SAUSA300_0325, Glycine cleavage H-protein in Staphylococcus aureus [A0A0H2XG03]

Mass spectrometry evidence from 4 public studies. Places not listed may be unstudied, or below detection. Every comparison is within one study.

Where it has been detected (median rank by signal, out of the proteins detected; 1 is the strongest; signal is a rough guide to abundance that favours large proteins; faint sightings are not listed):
  cultured cells — #1200 of 1900 (3 studies, 410 to 1200)

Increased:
  Staphylococcus aureus USA300 LAC wild-type cells grown in TSB | 500 µM 2,2-dipyridyl (6 h) vs untreated | 2.3× (n=3)
  cells of Staphylococcus aureus USA300 LAC grown in TSB | 16 h vs 3 h of growth | 2.8× (n=4)